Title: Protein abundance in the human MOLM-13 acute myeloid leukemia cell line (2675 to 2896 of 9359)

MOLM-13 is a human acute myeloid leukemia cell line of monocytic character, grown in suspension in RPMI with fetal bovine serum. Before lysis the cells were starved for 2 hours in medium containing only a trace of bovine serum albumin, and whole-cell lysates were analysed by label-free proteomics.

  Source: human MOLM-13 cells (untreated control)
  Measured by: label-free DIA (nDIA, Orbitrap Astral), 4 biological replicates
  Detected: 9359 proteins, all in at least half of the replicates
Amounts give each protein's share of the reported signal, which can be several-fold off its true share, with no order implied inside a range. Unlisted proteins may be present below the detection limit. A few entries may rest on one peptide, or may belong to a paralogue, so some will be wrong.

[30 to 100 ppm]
Activator of basal transcription 1 (ABT1) [Q9ULW3]; Short-chain specific acyl-CoA dehydrogenase, mitochondrial (ACADS) [P16219]; ATPase family gene 2 protein homolog B (AFG2B) [Q9BVQ7]; Adenylate kinase 4, mitochondrial (AK4) [P27144]; Delta-1-pyrroline-5-carboxylate dehydrogenase, mitochondrial (ALDH4A1) [P30038]; Methylmalonate-semialdehyde/malonate-semialdehyde dehydrogenase [acylating], mitochondrial (ALDH6A1) [Q02252]; AMP deaminase 2 (AMPD2) [Q01433]; AP-1 complex subunit sigma-2 (AP1S2) [P56377]; Rho guanine nucleotide exchange factor 18 (ARHGEF18) [A0A590UK10].
ADP-ribosylation factor-like protein 2 (ARL2) [P36404]; Armadillo repeat-containing X-linked protein 3 (ARMCX3) [Q9UH62]; Activating signal cointegrator 1 complex subunit 3 (ASCC3) [Q8N3C0]; Aspartyl/asparaginyl beta-hydroxylase (ASPH) [Q12797]; Caytaxin (ATCAY) [Q86WG3]; Plasma membrane calcium-transporting ATPase 1 (ATP2B1) [P20020]; D-beta-hydroxybutyrate dehydrogenase, mitochondrial (BDH1) [Q02338]; Calcium/calmodulin-dependent protein kinase type 1D (CAMK1D) [Q8IU85]; Calcium/calmodulin-dependent protein kinase type II subunit gamma (CAMK2G) [Q13555].
Caspase-1 (CASP1) [P29466]; Calpastatin (CAST) [P20810]; Cyclin-K (CCNK) [O75909]; CD151 antigen (CD151) [P48509]; CD2 antigen cytoplasmic tail-binding protein 2 (CD2BP2) [O95400]; CD81 antigen (CD81) [P60033]; Cyclin-dependent kinase 12 (CDK12) [Q9NYV4]; Cyclin-dependent kinase 4 inhibitor C (CDKN2C) [P42773]; Centromere protein F (CENPF) [P49454].
Charged multivesicular body protein 1a (CHMP1A) [Q9HD42]; Charged multivesicular body protein 1b (CHMP1B) [Q7LBR1]; Charged multivesicular body protein 7 (CHMP7) [Q8WUX9]; Cytoskeleton-associated protein 2 (CKAP2) [Q8WWK9]; Ceroid-lipofuscinosis neuronal protein 6 (CLN6) [Q9NWW5]; COMM domain-containing protein 9 (COMMD9) [Q9P000]; COP9 signalosome complex subunit 7b (COPS7B) [Q9H9Q2]; Cleavage and polyadenylation specificity factor subunit 4 (CPSF4) [O95639]; Crooked neck-like protein 1 (CRNKL1) [Q9BZJ0].
Spliceosome-associated protein CWC15 homolog (CWC15) [Q9P013]; Deoxycytidylate deaminase (DCTD) [P32321]; Dynactin subunit 3 (DCTN3) [O75935]; Dynactin subunit 4 (DCTN4) [Q9UJW0]; Protein DDI1 homolog 2 (DDI2) [Q5TDH0]; Probable ATP-dependent RNA helicase DDX41 (DDX41) [Q9UJV9]; ATP-dependent RNA helicase DDX54 (DDX54) [Q8TDD1]; Density-regulated protein (DENR) [O43583]; Pre-mRNA-splicing factor ATP-dependent RNA helicase DHX16 (DHX16) [O60231].
ATP-dependent RNA helicase DHX29 (DHX29) [Q7Z478]; DnaJ homolog subfamily C member 10 (DNAJC10) [Q8IXB1]; Dedicator of cytokinesis protein 2 (DOCK2) [Q92608]; Dual specificity protein phosphatase 12 (DUSP12) [Q9UNI6]; Dynein light chain Tctex-type 1 (DYNLT1) [P63172]; Echinoderm microtubule-associated protein-like 4 (EML4) [Q9HC35]; Transcription and mRNA export factor ENY2 (ENY2) [Q9NPA8]; Protein 4.1 (EPB41) [P11171]; Epidermal growth factor receptor substrate 15 (EPS15) [P42566].
3'-5' exoribonuclease 1 (ERI1) [Q8IV48]; Protein EVI2B (EVI2B) [P34910]; Exocyst complex component 2 (EXOC2) [Q96KP1]; Exocyst complex component 3 (EXOC3) [O60645]; Oxaloacetate tautomerase FAHD1, mitochondrial (FAHD1) [Q6P587]; Protein FAM50A (FAM50A) [Q14320]; FAST kinase domain-containing protein 5, mitochondrial (FASTKD5) [Q7L8L6]; Protocadherin Fat 3 (FAT3) [Q8TDW7]; Fructose-1,6-bisphosphatase isozyme 2 (FBP2) [O00757].
F-box only protein 22 (FBXO22) [Q8NEZ5]; Putative high affinity immunoglobulin gamma Fc receptor IB (FCGR1BP) [Q92637]; Receptor-type tyrosine-protein kinase FLT3 (FLT3) [P36888]; tRNA (cytidine(32)/guanosine(34)-2'-O)-methyltransferase (FTSJ1) [Q9UET6]; GA-binding protein alpha chain (GABPA) [Q06546]; Polypeptide N-acetylgalactosaminyltransferase 2 (GALNT2) [Q10471]; Transcriptional repressor p66-alpha (GATAD2A) [Q86YP4]; Rab GDP dissociation inhibitor alpha (GDI1) [P31150]; GRB10-interacting GYF protein 2 (GIGYF2) [Q6Y7W6].
Glutaredoxin-related protein 5, mitochondrial (GLRX5) [Q86SX6]; Guanine nucleotide-binding protein subunit alpha-15 (GNA15) [P30679]; Bifunctional UDP-N-acetylglucosamine 2-epimerase/N-acetylmannosamine kinase (GNE) [Q9Y223]; G-protein-signaling modulator 3 (GPSM3) [Q9Y4H4]; HEAT repeat-containing protein 3 (HEATR3) [Q7Z4Q2]; Hyaluronan mediated motility receptor (HMMR) [O75330]; (3R)-3-hydroxyacyl-CoA dehydrogenase (HSD17B8) [Q92506]; Heat shock 70 kDa protein 13 (HSPA13) [P48723]; Interleukin-18 (IL18) [Q14116].
Pre-mRNA-splicing factor ISY1 homolog (ISY1) [Q9ULR0]; Protein IWS1 homolog (IWS1) [Q96ST2]; Transcription factor JunD (JUND) [P17535]; Kelch-like ECH-associated protein 1 (KEAP1) [Q14145]; Importin subunit alpha-3 (KPNA4) [O00629]; LEM domain-containing protein 2 (LEMD2) [Q8NC56]; Galectin-9B (LGALS9B) [Q3B8N2]; DNA ligase 3 (LIG3) [P49916]; LIM and senescent cell antigen-like-containing domain protein 1 (LIMS1) [P48059].
Lysosomal acid lipase/cholesteryl ester hydrolase (LIPA) [P38571]; Protein LTV1 homolog (LTV1) [Q96GA3]; Melanoma-associated antigen D2 (MAGED2) [Q9UNF1]; Alpha-mannosidase 2 (MAN2A1) [Q16706]; Alpha-mannosidase 2C1 (MAN2C1) [Q9NTJ4]; Mitochondrial antiviral-signaling protein (MAVS) [Q7Z434]; Mitochondrial fission factor (MFF) [Q9GZY8]; Alpha-1,6-mannosyl-glycoprotein 2-beta-N-acetylglucosaminyltransferase (MGAT2) [Q10469]; MICOS complex subunit MIC13 (MICOS13) [Q5XKP0].
Migration and invasion enhancer 1 (MIEN1) [Q9BRT3]; MMS19 nucleotide excision repair protein homolog (MMS19) [Q96T76]; MOB kinase activator 3A (MOB3A) [Q96BX8]; Protein MON2 homolog (MON2) [Q7Z3U7]; Large ribosomal subunit protein uL16m (MRPL16) [Q9NX20]; Large ribosomal subunit protein uL2m (MRPL2) [Q5T653]; Large ribosomal subunit protein bL9m (MRPL9) [Q9BYD2]; Large ribosomal subunit protein mL66 (MRPS18A) [Q9NVS2]; Small ribosomal subunit protein bS6m (MRPS6) [P82932].
Ribosome-recycling factor, mitochondrial (MRRF) [Q96E11]; Metastasis-associated protein MTA1 (MTA1) [Q13330]; Mitochondrial fission process protein 1 (MTFP1) [Q9UDX5]; Metaxin-2 (MTX2) [O75431]; Diphosphomevalonate decarboxylase (MVD) [P53602]; Major vault protein (MVP) [Q14764]; E3 ubiquitin-protein ligase MYCBP2 (MYCBP2) [O75592]; NAD kinase 2, mitochondrial (NADK2) [Q4G0N4]; Neutral cholesterol ester hydrolase 1 (NCEH1) [Q6PIU2].
SH2/SH3 adapter protein NCK1 (NCK1) [P16333]; Nucleoporin NDC1 (NDC1) [Q9BTX1]; NADH dehydrogenase [ubiquinone] 1 alpha subcomplex assembly factor 3 (NDUFAF3) [Q9BU61]; Protein arginine methyltransferase NDUFAF7, mitochondrial (NDUFAF7) [Q7L592]; NADH dehydrogenase [ubiquinone] 1 beta subcomplex subunit 6 (NDUFB6) [O95139]; Nuclear factor 1 A-type (NFIA) [Q12857]; NF-kappa-B-repressing factor (NKRF) [O15226]; Nucleolar protein 6 (NOL6) [Q9H6R4]; Ribosome biogenesis protein NOP53 (NOP53) [Q9NZM5].
Nucleolar protein 9 (NOP9) [Q86U38]; Neuroplastin (NPTN) [Q9Y639]; Nuclear receptor-binding protein (NRBP1) [Q9UHY1]; Cancer-related nucleoside-triphosphatase (NTPCR) [Q9BSD7]; Tudor-interacting repair regulator protein (NUDT16L1) [Q9BRJ7]; Protein numb homolog (NUMB) [P49757]; Origin recognition complex subunit 4 (ORC4) [O43929]; Oxysterol-binding protein-related protein 9 (OSBPL9) [Q96SU4]; Alpha-parvin (PARVA) [Q9NVD7].
Pyruvate carboxylase, mitochondrial (PC) [P11498]; Pyruvate dehydrogenase phosphatase regulatory subunit, mitochondrial (PDPR) [Q8NCN5]; Peflin (PEF1) [Q9UBV8]; Peroxisomal membrane protein PEX14 (PEX14) [O75381]; Peroxisomal biogenesis factor 19 (PEX19) [P40855]; Geranylgeranyl transferase type-1 subunit beta (PGGT1B) [P53609]; PHD finger protein 6 (PHF6) [Q8IWS0]; PH-interacting protein (PHIP) [Q8WWQ0]; GPI-anchor transamidase component PIGS (PIGS) [Q96S52].
GPI-anchor transamidase component PIGT (PIGT) [Q969N2]; Phosphoinositide 3-kinase regulatory subunit 4 (PIK3R4) [Q99570]; Type 1 phosphatidylinositol 4,5-bisphosphate 4-phosphatase (PIP4P1) [Q86T03]; Pleckstrin homology domain-containing family M member 2 (PLEKHM2) [Q8IWE5]; Podocalyxin (PODXL) [O00592]; DNA polymerase delta subunit 3 (POLD3) [Q15054]; DNA-directed RNA polymerase I subunit RPA49 (POLR1E) [Q9GZS1]; Nuclear inhibitor of protein phosphatase 1 (PPP1R8) [Q12972]; Serine/threonine-protein phosphatase 6 regulatory subunit 1 (PPP6R1) [Q9UPN7].
Serine/threonine-protein phosphatase 6 regulatory subunit 3 (PPP6R3) [Q5H9R7]; Lysosomal Pro-X carboxypeptidase (PRCP) [P42785]; Serine/threonine-protein kinase PRP4 homolog (PRP4K) [Q13523]; Ras-related protein Rab-32 (RAB32) [Q13637]; RAF proto-oncogene serine/threonine-protein kinase (RAF1) [P04049]; Ran-binding protein 9 (RANBP9) [Q96S59]; Ras-related protein Rap-2b (RAP2B) [P61225]; RNA-binding protein 4 (RBM4) [Q9BWF3]; Recombining binding protein suppressor of hairless (RBPJ) [Q06330].
Retinol dehydrogenase 14 (RDH14) [Q9HBH5]; DNA repair protein REV1 (REV1) [Q9UBZ9]; Required for meiotic nuclear division protein 1 homolog (RMND1) [Q9NWS8]; E3 ubiquitin-protein ligase BRE1A (RNF20) [Q5VTR2]; SAP30-binding protein (SAP30BP) [Q9UHR5]; SR-related and CTD-associated factor 4 (SCAF4) [O95104]; Secretory carrier-associated membrane protein 1 (SCAMP1) [O15126]; Protein SCO1 homolog, mitochondrial (SCO1) [O75880]; Retinoid-inducible serine carboxypeptidase (SCPEP1) [Q9HB40].
Signal peptidase complex catalytic subunit SEC11C (SEC11C) [Q9BY50]; Serine hydroxymethyltransferase, cytosolic (SHMT1) [P34896]; Superkiller complex protein 3 (SKIC3) [Q6PGP7]; Schlafen family member 11 (SLFN11) [Q7Z7L1]; Slit homolog 1 protein (SLIT1) [O75093]; Stromal membrane-associated protein 2 (SMAP2) [Q8WU79]; SWI/SNF-related matrix-associated actin-dependent regulator of chromatin subfamily A member 2 (SMARCA2) [P51531]; Survival motor neuron protein (SMN1) [Q16637]; SNARE-associated protein Snapin (SNAPIN) [O95295].
U1 small nuclear ribonucleoprotein C (SNRPC) [P09234]; Sterol O-acyltransferase 1 (SOAT1) [P35610]; 28S rRNA (uridine-N(3))-methyltransferase (SPOUT1) [Q5T280]; Steroid receptor RNA activator 1 (SRA1) [Q9HD15]; Double-stranded RNA-binding protein Staufen homolog 2 (STAU2) [Q9NUL3]; STE20/SPS1-related proline-alanine-rich protein kinase (STK39) [Q9UEW8]; SUN domain-containing protein 2 (SUN2) [Q9UH99]; Transcription elongation factor SPT6 (SUPT6H) [Q7KZ85]; Synaptogyrin-1 (SYNGR1) [O43759].
Transport and Golgi organization protein 2 homolog (TANGO2) [Q6ICL3]; Serine/threonine-protein kinase TAO3 (TAOK3) [Q9H2K8]; Dimethyladenosine transferase 1, mitochondrial (TFB1M) [Q8WVM0]; THO complex subunit 1 (THOC1) [Q96FV9]; THO complex subunit 5 (THOC5) [Q13769]; Triokinase/FMN cyclase (TKFC) [Q3LXA3]; Talin-2 (TLN2) [Q9Y4G6]; Tensin-3 (TNS3) [Q68CZ2]; Target of EGR1 protein 1 (TOE1) [Q96GM8].
Toll-interacting protein (TOLLIP) [Q9H0E2]; Torsin-1A-interacting protein 2 (TOR1AIP2) [Q8NFQ8]; TOX high mobility group box family member 3 (TOX3) [O15405]; EKC/KEOPS complex subunit TPRKB (TPRKB) [Q9Y3C4]; Thyroid receptor-interacting protein 11 (TRIP11) [Q15643]; Thyroid receptor-interacting protein 6 (TRIP6) [Q15654]; tRNA (adenine(58)-N(1))-methyltransferase catalytic subunit TRMT61A (TRMT61A) [Q96FX7]; CCA tRNA nucleotidyltransferase 1, mitochondrial (TRNT1) [Q96Q11]; Gamma-tubulin complex component 3 (TUBGCP3) [Q96CW5].
UDP-N-acetylhexosamine pyrophosphorylase (UAP1) [Q16222]; Ubiquitin-conjugating enzyme E2 D1 (UBE2D1) [P51668]; Ubiquitin-protein ligase E3A (UBE3A) [Q05086]; Ubiquinol-cytochrome c reductase complex assembly factor 1 (UQCC1) [Q9NVA1]; Unhealthy ribosome biogenesis protein 2 homolog (URB2) [Q14146]; Ubiquitin-related modifier 1 (URM1) [Q9BTM9]; Ubiquitin carboxyl-terminal hydrolase 48 (USP48) [Q86UV5]; Probable U3 small nucleolar RNA-associated protein 11 (UTP11) [Q9Y3A2]; Protein VAC14 homolog (VAC14) [Q08AM6].
Vacuolar protein sorting-associated protein 18 homolog (VPS18) [Q9P253]; VPS35 endosomal protein-sorting factor-like (VPS35L) [Q7Z3J2]; WASH complex subunit 2A (WASHC2A) [Q641Q2]; WASH complex subunit 3 (WASHC3) [Q9Y3C0]; Zinc finger protein ZPR1 (ZPR1) [O75312]; Protein zwilch homolog (ZWILCH) [Q9H900].